**MYH9 (Myosin-9) in Macaca mulatta**

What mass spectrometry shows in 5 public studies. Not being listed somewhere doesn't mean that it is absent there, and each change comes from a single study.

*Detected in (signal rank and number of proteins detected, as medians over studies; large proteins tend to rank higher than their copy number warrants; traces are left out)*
spleen; no. 41 of 6400 (1 study)
carotid artery; no. 87 of 4500 (1 study)
cecum; no. 130 of 6500 (1 study)
stomach; no. 130 of 6600 (1 study)
thymus; no. 150 of 6800 (1 study)
femoral vein; no. 120 of 3300 (1 study)
thyroid gland; no. 170 of 5000 (1 study)
uterus; no. 180 of 4800 (1 study)
duodenum; no. 200 of 5900 (1 study)
fallopian tube; no. 210 of 6400 (1 study)
lung; no. 220 of 6200 (1 study)
ileocecum; no. 220 of 5300 (1 study)
femoral artery; no. 200 of 3500 (1 study)
aortic arch; no. 310 of 4800 (1 study)
pituitary gland; no. 410 of 7200 (1 study)
liver; no. 340 of 4900 (1 study)
kidney; no. 440 of 5900 (1 study)
superior temporal gyrus; no. 610 of 6000 (1 study)
hippocampus; no. 670 of 5800 (1 study)
supramarginal gyrus; no. 760 of 6200 (1 study)
frontal pole; no. 790 of 6000 (1 study)
seminal plasma; no. 490 of 1600 (1 study)
hypothalamus; no. 1200 of 6100 (1 study)
primary visual cortex; no. 580 of 1200 (1 study)
heart; no. 1100 of 3300 (1 study)
entorhinal cortex; no. 680 of 1300 (1 study)

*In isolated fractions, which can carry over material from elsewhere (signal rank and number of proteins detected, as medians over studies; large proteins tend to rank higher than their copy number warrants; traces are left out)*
prefrontal cortex, heat-stable fraction; no. 170 of 1200 (1 study)
amniotic fluid, depleted of abundant proteins; no. 340 of 1300 (1 study)

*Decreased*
albumin-depleted amniotic fluid from pregnant rhesus macaques | gestation day 135 vs day 110 | 1.5× (n=7)